## Sptan1 – Spectrin alpha chain, non-erythrocytic 1, Rattus norvegicus

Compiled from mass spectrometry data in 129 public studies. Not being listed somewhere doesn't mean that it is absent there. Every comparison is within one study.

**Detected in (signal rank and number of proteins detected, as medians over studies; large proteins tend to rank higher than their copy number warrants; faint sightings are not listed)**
- lateral septum  rank 1 of 3800 (1 study)
- visual cortex  rank 1 of 1900 (1 study)
- neurointermediate lobe of pituitary  rank 6 of 7400 (2 studies, 5 to 8)
- medial amygdala  rank 7 of 4500 (1 study)
- cardiomyocyte-neuron co-culture  rank 6 of 2500 (1 study)
- neocortex  rank 7 of 3300 (1 study)
- hippocampus  rank 14 of 4000 (11 studies, middle half 4 to 53)
- oligodendrocyte precursor cells  rank 14 of 3400 (1 study)
- medial prefrontal cortex  rank 17 of 4500 (1 study)
- R28 cells  rank 19 of 4200 (1 study)
- INS-1E cells  rank 16 of 2500 (1 study)
- biotube graft  rank 17 of 1600 (1 study)
- primitive heart tube  rank 40 of 7100 (1 study)
- cochlea  rank 24 of 2000 (1 study)
- frontal cortex  rank 44 of 5800 (2 studies, 3 to 86)
- cardiac fibroblasts  rank 33 of 2800 (1 study)
- right atrium  rank 49 of 5700 (1 study)
- left atrium  rank 52 of 5600 (1 study)
- spinal dorsal horn  rank 32 of 1700 (1 study)
- heart ventricle  rank 47 of 2100 (1 study)
- cerebral cortex  rank 75 of 3900 (1 study)
- cerebellum molecular layer  rank 86 of 5100 (1 study)
- heart primordium  rank 100 of 7200 (1 study)
- nucleus accumbens  rank 96 of 5900 (2 studies, 23 to 170)
- trigeminal ganglion  rank 87 of 4800 (1 study)
- cortical neurons  rank 78 of 3300 (2 studies, 9 to 150)
- astrocytes  rank 70 of 2200 (2 studies, 59 to 80)
- brain  rank 80 of 2800 (7 studies, 23 to 510)
- INS-1 cells  rank 110 of 5000 (1 study)
- INS-1 832/13 cells  rank 87 of 3200 (1 study)
- cardiomyocytes  rank 84 of 3000 (3 studies, 8 to 100)
- cerebellar white matter  rank 130 of 4900 (1 study)
- right ventricle  rank 100 of 3200 (2 studies, 90 to 120)
- left ventricle  rank 160 of 5400 (1 study)
- glomerulus  rank 180 of 6200 (1 study)
- colon  rank 99 of 1800 (1 study)
- lung  rank 170 of 5100 (3 studies, 100 to 170)
- ependymal cells  rank 84 of 1100 (1 study)
- tendon  rank 40 of 220 (1 study)
- spinal cord  rank 210 of 5500 (4 studies, 160 to 500)
- C6 cells  rank 96 of 1100 (2 studies, 57 to 140)
- ovary  rank 150 of 2400 (1 study)
- heart left ventricle  rank 180 of 3100 (4 studies, 11 to 380)
- prostate  rank 200 of 3900 (1 study)
- kidney tubules  rank 260 of 5900 (1 study)
- atrial cardiomyocytes  rank 230 of 4400 (1 study)
- kidney  rank 240 of 4000 (6 studies, 180 to 820)
- RCS cells  rank 230 of 3400 (1 study)
- bone marrow mesenchymal stromal cells  rank 420 of 7300 (1 study)
- heart  rank 250 of 2100 (13 studies, middle half 100 to 310)
- retina  rank 140 of 520 (2 studies, 120 to 160)
- cultured neuronal cells  rank 520 of 6300 (1 study)
- skin  rank 190 of 780 (1 study)
- bronchoalveolar lavage fluid  rank 250 of 1100 (1 study)
- NR8383 macrophages  rank 280 of 1300 (1 study)
- liver microtissues  rank 260 of 880 (1 study)
- blood  rank 330 of 1400 (1 study)
- spleen  rank 530 of 2600 (1 study)
- liver  rank 600 of 3300 (13 studies, middle half 210 to 660)
- testis  rank 640 of 3000 (4 studies, 530 to 820)
- NR8383 cells  rank 790 of 3700 (2 studies, 280 to 1300)
- gastrocnemius muscle  rank 270 of 400 (1 study)
- skeletal muscle  rank 710 of 2600 (2 studies)
- submandibular gland  rank 980 of 4700 (1 study)
- PC12 cells  rank 900 of 3600 (3 studies, 82 to 1600)
- plantaris muscle  rank 510 of 1100 (1 study)
- muscle  rank 640 of 1400 (1 study)
- cerebrospinal fluid  rank 560 of 990 (1 study)
- primary hepatocytes  rank 1100 of 2200 (1 study)
- Sertoli cells  rank 1900 of 4400 (1 study)
- spermatids  rank 1900 of 4200 (1 study)
- spermatocytes  rank 2000 of 4300 (1 study)

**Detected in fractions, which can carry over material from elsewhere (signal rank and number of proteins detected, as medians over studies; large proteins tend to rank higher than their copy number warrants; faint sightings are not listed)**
- frontal cortex, synaptosomes  rank 1 of 6700 (1 study)
- hippocampus, synaptoneurosomes  rank 1 of 3800 (1 study)
- prefrontal cortex, synaptosomes  rank 1 of 1800 (1 study)
- prefrontal cortex, non-synaptic mitochondria  rank 2 of 960 (1 study)
- cultured neurons, membranes  rank 5 of 2300 (1 study)
- forebrain, postsynaptic density lattice  rank 2 of 360 (1 study)
- striatum, membranes  rank 13 of 2400 (1 study)
- prefrontal cortex, synaptosol  rank 16 of 850 (1 study)
- prefrontal cortex, cytosol  rank 28 of 1200 (2 studies, 27 to 29)
- cardiomyocytes, membranes and myofilaments  rank 36 of 1500 (1 study)
- outer renal cortex, depleted of abundant proteins  rank 38 of 1500 (1 study)
- juxtamedullary renal cortex, depleted of abundant proteins  rank 38 of 1500 (1 study)
- right ventricle, mitochondria  rank 53 of 2500 (1 study)
- PC12 cells, culture medium  rank 48 of 1600 (2 studies, 40 to 55)
- precision-cut lung slices, culture medium  rank 29 of 220 (1 study)
- L6 myoblasts, membranes  rank 160 of 6200 (1 study)
- heart, mitochondria  rank 63 of 790 (1 study)
- spermatids, manchette  rank 120 of 1700 (1 study)
- neonatal ventricular myocytes, culture medium  rank 87 of 620 (1 study)
- cultured neuronal cells, culture medium  rank 280 of 2900 (1 study)
- C6 cells, culture medium  rank 140 of 630 (1 study)
- kidney, mitochondria  rank 170 of 810 (1 study)
- brain, synaptic vesicles  rank 510 of 3200 (1 study)

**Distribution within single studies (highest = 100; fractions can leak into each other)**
- brain 100, lung 47, kidney 34, heart 29, down to skeletal muscle 6
- lung 100, kidney 78, skeletal muscle 23, testis 19
- brain 100, kidney 51, liver 19, testis 16
- microvascular fragment spheroids 100, angiotumoroids 47, tumor cell spheroids 35
- fractions of INS-1E cells: nucleus 100, cytoplasm 21, whole 9, membranes 4

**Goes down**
- angiotumoroid (tumor cells plus microvascular fragments) vs microvascular fragment spheroid [angiotumoroids of primary rat breast tumor cells co-cultured with adipose-derived microvascular fragments in low-attachment culture vs spheroids of rat adipose-derived microvascular fragments grown in low-attachment culture]: 2.1× (n=4)
- iE-DAP with CDX vs iE-DAP alone [rat alveolar macrophage NR8383 cells]: 1.9× (n=4)

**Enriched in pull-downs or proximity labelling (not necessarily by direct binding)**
- biotinylated (+H2O2) vs non-activated (-H2O2) Cavβ2b-APEX2 pull-down [streptavidin pull-downs from adult rat cardiomyocytes expressing Cavβ2b-V5-APEX2, treated with biotin-phenol]: quantified only in with H2O2 (n=3)

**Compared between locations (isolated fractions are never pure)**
- synaptic vesicle fraction vs synaptosome fraction [Rattus norvegicus brain]: 26× lower (n=3)
- brain vs liver [Rattus norvegicus]: 5.1× higher (n=3)
- C6 glioma cells vs astrocytes [Rattus norvegicus]: 3× lower (n=11)
- cardiac fibroblasts vs cardiomyocytes [Rattus norvegicus]: 2.4× higher (n=3)
- nucleus vs total lysate [Rattus norvegicus INS-1E cells]: 9× higher (n=3)
- kidney vs liver [Rattus norvegicus]: 2.6× higher (n=3)
- left atrium vs left ventricle [heart tissue of rats]: 1.7× higher (n=3)
- liver vs brain [Rattus norvegicus]: 9.6× lower (n=8, technical repeats)
- skeletal muscle vs heart [Rattus norvegicus]: 4.2× lower (n=8, technical repeats)
- leg muscle vs kidney [Rattus norvegicus]: 3.1× lower (n=4)
- testis vs kidney [Rattus norvegicus]: 4× lower (n=4)